## SYPL1 – Synaptophysin like 1 in Canis lupus

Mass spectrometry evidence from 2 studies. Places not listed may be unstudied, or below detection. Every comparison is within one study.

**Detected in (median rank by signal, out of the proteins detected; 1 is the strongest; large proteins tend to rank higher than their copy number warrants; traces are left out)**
- SI-6 cells (Canis lupus familiaris with Influenza A virus); #760 of 1300 (1 study)
- MDCK cells (Canis lupus familiaris with Influenza A virus); #790 of 1300 (1 study)
- endothelial colony-forming cells; #3500 of 7200 (1 study)